== Polar metabolites of unstimulated human U2OS cells carrying dimerizable PERK (HILIC, positive ion mode) ==

U2OS osteosarcoma cells were engineered to express a PERK kinase that can be switched on by the small-molecule dimerizer AP20187. Activated PERK phosphorylates eIF2α and triggers the integrated stress response, without the rest of the unfolded protein response. This sample is the vehicle-treated baseline of cells with intact ATF4, extracted in cold methanol and analysed by hydrophilic interaction chromatography with positive-mode electrospray.

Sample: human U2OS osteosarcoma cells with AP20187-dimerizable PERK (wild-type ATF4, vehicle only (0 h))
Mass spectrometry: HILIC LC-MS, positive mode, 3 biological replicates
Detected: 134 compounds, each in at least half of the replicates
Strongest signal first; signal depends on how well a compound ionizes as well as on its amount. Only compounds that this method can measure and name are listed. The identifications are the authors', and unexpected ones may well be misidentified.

Creatine; UDP-glucose; Proline; Glycerophosphocholine; Glutamic acid; Glutamine; Glutathione; Isoleucine; Leucine; Phenylalanine; Valine; Pantothenic acid; Carnitine; Threonine; Betaine; Phosphocreatine; Methionine; Pyridoxine.
Nicotinamide; Alanine; Tyrosine; Taurine; N-Methylglutamic acid; Choline; Aspartic acid; Creatinine; Glycine; Tryptophan; Serine; Arginine; Lysine; Histidine; Asparagine; Pyroglutamic acid; Methionine sulfoxide; PC 18:0/20:4.
LPC 16:0/0:0; NAD+; Hypotaurine; Citrulline; 1-Methylhistidine; 4-Hydroxyproline; N-Acetylputrescine; Glutathione disulfide; ATP; LPC 18:1; Aminoadipic acid; Cystathionine; gamma-Glutamylalanine; N-Acetylornithine; PE 16:0/18:1; Cysteinylglycine; N-Acetylaspartic acid; N-Acetylglutamine.
PE P-18:0/20:4; ADP; N-Acetylneuraminic acid; Pyridoxal; N-Acetylmethionine; Ornithine; S-Adenosylmethionine; Indoleacetic acid; PE 16:0/20:4; NADH; 4-Guanidinobutanoic acid; TMAO; AMP; Adenine; Trimethyllysine; Prolylglycine; LPE 18:1; ADMA.
Glycylaspartic acid; N6-Methyllysine; Glycerol 3-phosphate; PS 16:0_18:1; 5'-Methylthioadenosine; Kynurenine; LPC 15:0/0:0; Butyrylcholine; 3-Hydroxy-3-methylglutaric acid; Glutamylglutamic acid; Cysteinesulfinic acid; Alanylproline; S-Adenosylhomocysteine; gamma-Glutamylcysteine; Phosphoethanolamine; Acetyl-CoA; Glucose 6-phosphate; LPE 16:0/0:0.
Fructose 6-phosphate; Dihydroxyacetone phosphate; Sphingosine; PC P-18:0/18:1; Glycylglutamic acid; Glyceraldehyde 3-phosphate; Ribulose 5-phosphate; 12-Hydroxydodecanoic acid; N6-Acetyllysine; Riboflavin; N-Acetylglucosamine; Saccharopine; 3-Phosphoglyceric acid; UTP; Dimethyllysine; SM 18:1;O2/18:1; Picolinic acid; Sphinganine.
Allantoin; Cer 18:1;O2/16:0; PC O-16:0; Phosphoserine; NADPH; Folic acid; Indoleacetaldehyde; CDP-ethanolamine; Ophthalmic acid; GDP-mannose; Thiamine pyrophosphate; Homoarginine; CDP; Phosphoenolpyruvic acid; 6-Phosphogluconic acid; N-Acetylphenylalanine; Inosine; Aspartylglutamic acid.
Allantoic acid; Alanylglutamine; 4-Pyridoxic acid; CMP; UMP; NADP+; Cystine: detected in 2 of 3; Uric acid.

Creatine, UDP-glucose, proline and glycerophosphocholine give the strongest signals, followed by glutamate, glutamine, glutathione, the branched-chain amino acids and phenylalanine. Peak areas depend strongly on how well each compound ionizes, so the ranking compares signals rather than true amounts.